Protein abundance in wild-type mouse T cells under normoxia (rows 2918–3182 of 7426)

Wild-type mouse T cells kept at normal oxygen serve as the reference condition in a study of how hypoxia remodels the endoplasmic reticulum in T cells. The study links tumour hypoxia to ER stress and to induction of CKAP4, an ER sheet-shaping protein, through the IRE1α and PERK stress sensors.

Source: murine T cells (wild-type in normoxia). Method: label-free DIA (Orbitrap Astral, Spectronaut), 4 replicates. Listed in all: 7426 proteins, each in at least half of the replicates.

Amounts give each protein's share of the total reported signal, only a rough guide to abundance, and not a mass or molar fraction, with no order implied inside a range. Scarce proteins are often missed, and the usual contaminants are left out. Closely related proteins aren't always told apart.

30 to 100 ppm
Gene,Description
Acot2,"Acyl-coenzyme A thioesterase 2, mitochondrial"
Acot8,Acyl-coenzyme A thioesterase 8
Ado,2-aminoethanethiol dioxygenase
Aftph,Aftiphilin
Agap2,"Arf-GAP with GTPase, ANK repeat and PH domain-containing protein 2"
Ahsa2,Activator of 90 kDa heat shock protein ATPase homolog 2
Aim2,Interferon-inducible protein AIM2
Akr1c13,Aldo-keto reductase family 1 member C13
Aldh3a2,Aldehyde dehydrogenase family 3 member A2
Aldh7a1,Alpha-aminoadipic semialdehyde dehydrogenase
Alg2,"Alpha-1,3/1,6-mannosyltransferase ALG2"
Anapc1,Anaphase-promoting complex subunit 1
Apoo,MICOS complex subunit Mic26
Apool,MICOS complex subunit Mic27
Arfgef1,Brefeldin A-inhibited guanine nucleotide-exchange protein 1
Arfip1,Arfaptin-1
Arhgap25,Rho GTPase-activating protein 25
Arid2,AT-rich interactive domain-containing protein 2
Armc6,Armadillo repeat-containing protein 6
Asah1,Acid ceramidase
Atr,Serine/threonine-protein kinase ATR
Babam2,BRISC and BRCA1-A complex member 2
Bcl2l13,Bcl-2-like protein 13
Bcl7b,B-cell CLL/lymphoma 7 protein family member B
Bicd2,Protein bicaudal D homolog 2
Brcc3,Lys-63-specific deubiquitinase BRCC36
Brd1,Bromodomain-containing protein 1
Cbx4,E3 SUMO-protein ligase CBX4
Ccdc9,Coiled-coil domain-containing protein 9
Cd28,T-cell-specific surface glycoprotein CD28
Cdkn1b,Cyclin-dependent kinase inhibitor 1B
Cdkn2aip,CDKN2A-interacting protein
Cenpv,Centromere protein V
Cep170,Centrosomal protein of 170 kDa
Chd2,Chromodomain-helicase-DNA-binding protein 2
Chm,Rab proteins geranylgeranyltransferase component A 1
Chmp1b1,Charged multivesicular body protein 1B1
Chmp3,Charged multivesicular body protein 3
Chp1,Calcineurin B homologous protein 1
Cisd3,"CDGSH iron-sulfur domain-containing protein 3, mitochondrial"
Clk3,Dual specificity protein kinase CLK3
Cox7a2,"Cytochrome c oxidase subunit 7A2, mitochondrial"
Crebbp,Histone lysine acetyltransferase CREBBP
Cryzl1,Quinone oxidoreductase-like protein 1
Csnk1d,Casein kinase I isoform delta
Cwc27,Spliceosome-associated protein CWC27 homolog
Cyp20a1,Cytochrome P450 20A1
Cyth4,Cytohesin-4
Dcun1d5,DCN1-like protein 5
Dera,Deoxyribose-phosphate aldolase
Dhrs7b,Dehydrogenase/reductase SDR family member 7B
Dlg1,Disks large homolog 1
Dmap1,DNA methyltransferase 1-associated protein 1
Dnajc1,DnaJ homolog subfamily C member 1
Dnajc10,DnaJ homolog subfamily C member 10
Dtd2,D-aminoacyl-tRNA deacylase 2
Dus3l,tRNA-dihydrouridine(47) synthase [NAD(P)(+)]-like
Eci2,Enoyl-CoA delta isomerase 2
Epb41,Protein 4.1
Ercc6l,DNA excision repair protein ERCC-6-like
Espn,Espin
Etfdh,"Electron transfer flavoprotein-ubiquinone oxidoreductase, mitochondrial"
Exoc2,Exocyst complex component 2
Faah,Fatty-acid amide hydrolase 1
Fam133b,Protein FAM133B
Fam76b,Protein FAM76B
Fndc3a,Fibronectin type-III domain-containing protein 3A
Fth1,Ferritin heavy chain
Gga1,ADP-ribosylation factor-binding protein GGA1
Ggh,Gamma-glutamyl hydrolase
Ghitm,Growth hormone-inducible transmembrane protein
Glul,Glutamine synthetase
Gmeb1,Glucocorticoid modulatory element-binding protein 1
Gpaa1,GPI-anchor transamidase component GPAA1
Gss,Glutathione synthetase
Gstt3,Glutathione S-transferase theta-3
Gtf3c1,General transcription factor 3C polypeptide 1
H2ac20,Histone H2A type 2-C
H6pd,GDH/6PGL endoplasmic bifunctional protein
Haus5,HAUS augmin-like complex subunit 5
Hbs1l,HBS1-like protein
Herc4,Probable E3 ubiquitin-protein ligase HERC4
Hexa,Beta-hexosaminidase subunit alpha
Hgs,Hepatocyte growth factor-regulated tyrosine kinase substrate
Hint2,Adenosine 5'-monophosphoramidase HINT2
Hsdl2,Hydroxysteroid dehydrogenase-like protein 2
Hspa4l,Heat shock 70 kDa protein 4L
Htra2,"Serine protease HTRA2, mitochondrial"
Igsf3,Immunoglobulin superfamily member 3
Inpp5b,"Type II inositol 1,4,5-trisphosphate 5-phosphatase"
Ints10,Integrator complex subunit 10
IntS13,Integrator complex subunit 13
Ints9,Integrator complex subunit 9
Isoc2a,Isochorismatase domain-containing protein 2A
Itpr3,"Inositol 1,4,5-trisphosphate-gated calcium channel ITPR3"
Keap1,Kelch-like ECH-associated protein 1
Klc4,Kinesin light chain 4
Lamtor2,Ragulator complex protein LAMTOR2
Lamtor4,Ragulator complex protein LAMTOR4
Lemd2,LEM domain-containing protein 2
Lipa,Lysosomal acid lipase/cholesteryl ester hydrolase
Lrch1,Leucine-rich repeat and calponin homology domain-containing protein 1
LRWD1,Leucine-rich repeat and WD repeat-containing protein 1
Lsm1,U6 snRNA-associated Sm-like protein LSm1
Madd,MAP kinase-activating death domain protein
Mapkapk3,MAP kinase-activated protein kinase 3
Mapre2,Microtubule-associated protein RP/EB family member 2
Mbp,Myelin basic protein
Mecr,"Enoyl-[acyl-carrier-protein] reductase, mitochondrial"
Mgat1,"Alpha-1,3-mannosyl-glycoprotein 2-beta-N-acetylglucosaminyltransferase"
Mien1,Migration and invasion enhancer 1
Mlkl,Mixed lineage kinase domain-like protein
Mocs3,Adenylyltransferase and sulfurtransferase MOCS3
Morf4l1,Mortality factor 4-like protein 1
Mpp1,55 kDa erythrocyte membrane protein
Mrpl1,Large ribosomal subunit protein uL1m
Mrpl13,Large ribosomal subunit protein uL13m
Mrpl14,Large ribosomal subunit protein uL14m
Mrpl15,Large ribosomal subunit protein uL15m
Mrpl18,Large ribosomal subunit protein uL18m
Mrpl21,Large ribosomal subunit protein bL21m
Mrpl22,Large ribosomal subunit protein uL22m
Mrpl24,Large ribosomal subunit protein uL24m
Mrpl38,Large ribosomal subunit protein mL38
Mrpl47,Large ribosomal subunit protein uL29m
Mrpl50,Large ribosomal subunit protein mL50
Mrps16,Small ribosomal subunit protein bS16m
Mrps35,Small ribosomal subunit protein mS35
Msi2,RNA-binding protein Musashi homolog 2
Mtmr1,Phosphatidylinositol-3-phosphate phosphatase MTMR1
Mtmr6,"Phosphatidylinositol-3,5-bisphosphate 3-phosphatase MTMR6"
Mycbp2,E3 ubiquitin-protein ligase MYCBP2
Naa16,"N-alpha-acetyltransferase 16, NatA auxiliary subunit"
Naa35,"N-alpha-acetyltransferase 35, NatC auxiliary subunit"
Naxd,ATP-dependent (S)-NAD(P)H-hydrate dehydratase
Ncaph2,Condensin-2 complex subunit H2
Nck1,SH2/SH3 adapter protein Nck1
Ncoa5,Nuclear receptor coactivator 5
Ndufb4,NADH dehydrogenase [ubiquinone] 1 beta subcomplex subunit 4
Ndufv3,"NADH dehydrogenase [ubiquinone] flavoprotein 3, mitochondrial"
Nedd1,Protein NEDD1
Nelfe,Negative elongation factor E
Nepro,Nucleolus and neural progenitor protein
Nfil3,Nuclear factor interleukin-3-regulated protein
Nfkbib,NF-kappa-B inhibitor beta
Nfkbid,NF-kappa-B inhibitor delta
Nkap,NF-kappa-B-activating protein
Nln,"Neurolysin, mitochondrial"
Nmd3,60S ribosomal export protein NMD3
Nol8,Nucleolar protein 8
Notch1,Neurogenic locus notch homolog protein 1
Nrm,Nurim
Nt5dc1,5'-nucleotidase domain-containing protein 1
Nxt1,NTF2-related export protein 1
Oard1,ADP-ribose glycohydrolase OARD1
Ociad1,OCIA domain-containing protein 1
Opa1,"Dynamin-like GTPase OPA1, mitochondrial"
Optn,Optineurin
Orc1,Origin recognition complex subunit 1
Orc3,Origin recognition complex subunit 3
Otud7b,OTU domain-containing protein 7B
P4ha2,Prolyl 4-hydroxylase subunit alpha-2
Papss1,Bifunctional 3'-phosphoadenosine 5'-phosphosulfate synthase 1
Pcid2,PCI domain-containing protein 2
Pcnt,Pericentrin
Pdpk1,3-phosphoinositide-dependent protein kinase 1
Pdxdc1,Pyridoxal-dependent decarboxylase domain-containing protein 1
Pex19,Peroxisomal biogenesis factor 19
Pik3cg,"Phosphatidylinositol 4,5-bisphosphate 3-kinase catalytic subunit gamma isoform"
Pole,DNA polymerase epsilon catalytic subunit A
Polr1b,DNA-directed RNA polymerase I subunit RPA2
Polr2d,DNA-directed RNA polymerase II subunit RPB4
Polr2k,"DNA-directed RNA polymerases I, II, and III subunit RPABC4"
Ppa2,"Inorganic pyrophosphatase 2, mitochondrial"
Ppm1f,Protein phosphatase 1F
Ppp1r11,E3 ubiquitin-protein ligase PPP1R11
Ppp3ca,Protein phosphatase 3 catalytic subunit alpha
Prkar2b,cAMP-dependent protein kinase type II-beta regulatory subunit
Prkch,Protein kinase C eta type
Prune1,Exopolyphosphatase PRUNE1
Ptgr2,Prostaglandin reductase 2
Ptpn22,Tyrosine-protein phosphatase non-receptor type 22
Ptpn9,Tyrosine-protein phosphatase non-receptor type 9
Pyhin1,Pyrin and HIN domain-containing protein 1
Q80WR5,UPF0688 protein C1orf174 homolog
Q9CRC3,UPF0235 protein C15orf40 homolog
Q9D937,Uncharacterized protein C11orf98 homolog
Rabep2,Rab GTPase-binding effector protein 2
Rabgap1l,Rab GTPase-activating protein 1-like
Rabif,Guanine nucleotide exchange factor MSS4
Racgap1,Rac GTPase-activating protein 1
Rbm5,RNA-binding protein 5
Rheb,GTP-binding protein Rheb
Ring1,E3 ubiquitin-protein ligase RING1
Riok3,Serine/threonine-protein kinase RIO3
Rnf181,E3 ubiquitin-protein ligase RNF181
Rnf213,E3 ubiquitin-protein ligase RNF213
Rnf40,E3 ubiquitin-protein ligase BRE1B
Rock2,Rho-associated protein kinase 2
Rpp38,Ribonuclease P protein subunit p38
Rrp8,Ribosomal RNA-processing protein 8
Scaf1,"Splicing factor, arginine/serine-rich 19"
Scaf8,SR-related and CTD-associated factor 8
Sdad1,Protein SDA1 homolog
Sel1l,Protein sel-1 homolog 1
Selenoi,Ethanolaminephosphotransferase 1
Sigirr,Single Ig IL-1-related receptor
Sipa1l1,Signal-induced proliferation-associated 1-like protein 1
Slamf7,SLAM family member 7
Slc25a24,Mitochondrial adenyl nucleotide antiporter SLC25A24
Slc30a7,Zinc transporter 7
Smap1,Stromal membrane-associated protein 1
Smc5,Structural maintenance of chromosomes protein 5
Smn1,Survival motor neuron protein
Snupn,Snurportin-1
Soat1,Sterol O-acyltransferase 1
Sp3,Transcription factor Sp3
Srbd1,S1 RNA-binding domain-containing protein 1
Srp19,Signal recognition particle 19 kDa protein
St6gal1,"Beta-galactoside alpha-2,6-sialyltransferase 1"
Stap1,Signal-transducing adaptor protein 1
Stat5a,Signal transducer and activator of transcription 5A
Steep1,STING ER exit protein
Stx7,Syntaxin-7
Tapbpl,Tapasin-related protein
Tbcc,Tubulin-specific chaperone C
Tbce,Tubulin-specific chaperone E
Tex30,Testis-expressed protein 30
Tfdp1,Transcription factor Dp-1
Timeless,Protein timeless homolog
Tma16,Translation machinery-associated protein 16
Tmem167a,Protein kish-A
Tmx2,Thioredoxin-related transmembrane protein 2
Tnfrsf8,Tumor necrosis factor receptor superfamily member 8
Tnip1,TNFAIP3-interacting protein 1
Tox4,TOX high mobility group box family member 4
Trappc2l,Trafficking protein particle complex subunit 2-like protein
Trmt61a,tRNA (adenine(58)-N(1))-methyltransferase catalytic subunit TRMT61A
Tsc22d4,TSC22 domain family protein 4
Tssc4,U5 small nuclear ribonucleoprotein TSSC4
Ttc39b,Tetratricopeptide repeat protein 39B
Tubgcp2,Gamma-tubulin complex component 2
Uap1,UDP-N-acetylhexosamine pyrophosphorylase
Ube2b,Ubiquitin-conjugating enzyme E2 B
Ube2j1,Ubiquitin-conjugating enzyme E2 J1
Ube2v2,Ubiquitin-conjugating enzyme E2 variant 2
Ubr2,E3 ubiquitin-protein ligase UBR2
Ugdh,UDP-glucose 6-dehydrogenase
Upf2,Regulator of nonsense transcripts 2
Urb1,Nucleolar pre-ribosomal-associated protein 1
Uri1,Unconventional prefoldin RPB5 interactor
Usp16,Ubiquitin carboxyl-terminal hydrolase 16
Usp24,Ubiquitin carboxyl-terminal hydrolase 24
Vamp3,Vesicle-associated membrane protein 3
Vcpip1,Deubiquitinating protein VCPIP1
Virma,Protein virilizer homolog
Vps13a,Intermembrane lipid transfer protein VPS13A
Vrk3,Serine/threonine-protein kinase VRK3
Vti1b,Vesicle transport through interaction with t-SNAREs homolog 1B
Washc1,WASH complex subunit 1
Washc2,WASH complex subunit 2
Wdr48,WD repeat-containing protein 48
Wdr70,WD repeat-containing protein 70
Xdh,Xanthine dehydrogenase/oxidase
Znf830,Zinc finger protein 830